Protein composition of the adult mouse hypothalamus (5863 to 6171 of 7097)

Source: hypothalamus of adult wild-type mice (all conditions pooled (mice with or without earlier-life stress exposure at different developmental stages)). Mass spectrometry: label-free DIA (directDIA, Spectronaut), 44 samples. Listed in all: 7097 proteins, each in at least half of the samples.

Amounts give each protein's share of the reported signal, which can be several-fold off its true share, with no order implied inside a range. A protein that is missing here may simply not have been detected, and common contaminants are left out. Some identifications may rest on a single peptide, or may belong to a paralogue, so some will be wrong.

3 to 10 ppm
• Aaas
• Aars2
• Abca3
• Abca7
• Abcc3
• Abcg4
• Abl1
• Acvr1b
• Adra2a
• Ano6
• Antxr1
• Apc2
• Arap1
• Arhgap17
• Arhgap33
• Arl6ip4
• Armcx4
• Arrdc1
• Asf1a
• Atox1
• Atp23
• Atp7a
• Atrn
• B1ARW8 (Uncharacterized protein C1orf122 homolog)
• Bad
• Bgn
• Brox
• Bysl
• C2cd4a
• C8b
• Cacnb2
• Ccdc32
• Ccdc85c
• Cd109
• Cd151
• Cdc27
• Cdh20
• Cdh6
• Cdk5r2
• Cdkn2aip
• Celsr2
• Ces1d
• Cetn3
• Cfi
• Chat
• Chpt1
• Chrm5
• Cldnd1
• Cln8
• Cmtm4
• Cnnm4
• Coch
• Cox20
• Cox4i2
• Cpeb4
• Crybb1
• Csmd1
• Csmd2
• Ctnna3
• Ctr9
• Cwf19l1
• Cyp4f14
• Dchs1
• Dcp1a
• Dcun1d1
• Ddr1
• Ddt
• Ddx24
• Def8
• Dennd5a
• Depdc5
• Des
• Dffa
• Dgcr2
• Dhx29
• Dhx57
• Dido1
• Dixdc1
• Dnajc28
• Dnmt1
• Dut
• Ecd
• Eif4enif1
• Enpp1
• Eogt
• Ercc4
• Esam
• Evi5
• Exoc3l4
• Exosc4
• Fam107b
• Fam50b/Fam50a
• Fbln5
• Fbxl4
• Fcho2
• Fdft1
• Fmod
• Foxj3
• Fut9
• Gal3st3
• Galnt1
• Gjc2
• Golga1
• Golga4
• Golt1b
• Gorab
• Gpkow
• Gpx7
• Grin3a
• Grm8
• Gskip
• Gtf2e1
• H2-Q10
• H2ac4/H2ac6/H2ac7/…
• Hcn4
• Heca
• Hexim1
• Hgh1
• Hif1an
• Hs3st3a1/Hs3st3b1
• Hspa14
• Ift122
• Ift56
• Ift88
• Igf2r
• Ighv3-5
• Igkv9-124
• Il33
• Inpp4b
• Ints11
• IntS13
• Ints3
• Ints7
• Irak1
• Irf2bp2
• Jph4
• Kcnab3
• Kcnh2
• Kctd10
• Kctd2
• Khnyn
• Kifc2
• Klhdc7a
• Lama1
• Ldlr
• Lgals8
• Lipt2
• Lmo3/Lmo1
• Lpin1
• Lrig1
• Lrrc8b
• Lsp1
• Map2k5
• Mast4
• Mctp1
• Mea1
• Megf8
• Mest
• Mettl3
• Mier1
• Mif4gd
• Mkln1
• Morn4
• Moxd1
• Mrpl13
• Mrpl33
• Mrpl34
• Mrpl42
• Mrpl57
• Mrtfa
• Msh2
• Msh6
• Mtcl1
• Mtm1
• Mvk
• Myrip
• Ncoa2
• Ndc1
• Ndfip2
• Nes
• Nid1
• Nkain3
• Nog
• Nr2c2
• Nudt17
• Nufip2
• Nup188
• Nup35
• Nup43
• Orm1
• Otub2
• Otulin
• Pafah2
• Pak5
• Parn
• Patj
• Pbrm1
• Pcdh8
• Pde11a
• Pex16
• Pfkfb4
• Phf3
• Phlpp2
• Phykpl
• Pkn2
• Plin4
• Plod3
• Pnpla2
• Polr2g
• Polr2h
• Polr3f
• Pomc
• Ppil4
• Ppp1r10
• Prmt9
• Prr12
• Psap
• Psmd10
• Ptbp3
• Ptp4a2
• Pwwp3a
• Q8R092 (Protein C1orf43 homolog)
• Qsox2
• Rab13
• Rab3d
• Rac2
• Rcbtb2
• Rgs12
• Rhof
• Rigi
• Riok3
• Riox1
• Riox2
• Rnf130
• Rpusd4
• S100a16
• Scaf11
• Scn7a
• Selenos
• Sesn3
• Setd1a
• Sidt2
• Sin3b
• Slc12a4
• Slc18a2
• Slc46a1
• Slitrk1
• Slitrk3
• Slx9
• Sms
• Snrpb2
• Spryd3
• Sqle
• Srd5a3
• Srek1
• Sstr2
• Stag2
• Stn1
• Strip2
• Stx17
• Swap70
• Tbpl1
• Tceal1
• Ten1
• Terf2
• Tex264
• Tfb1m
• Thada
• Thbs1
• Thoc5
• Tinagl1
• Tlcd2
• Tm9sf1
• Tmem100
• Tmem11
• Tmem129
• Tmem168
• Tmem181a
• Tmem209
• Tmem266
• Tmem68
• Tmtc3
• Trabd
• Trhr
• Trim25
• Trim33
• Trim65
• Trip10
• Trmt5
• Trpc4ap
• Trub1
• Tsen34
• Tsr1
• Ubr5
• Uhrf2
• Unc45a
• Unc80
• Usp12
• Wdr24
• Wdr35
• Wdr36
• Wdr81
• Wls
• Xrcc6
• Zc3h18
• Zdhhc3
• Zfyve9
• Zmat4
• Zmynd8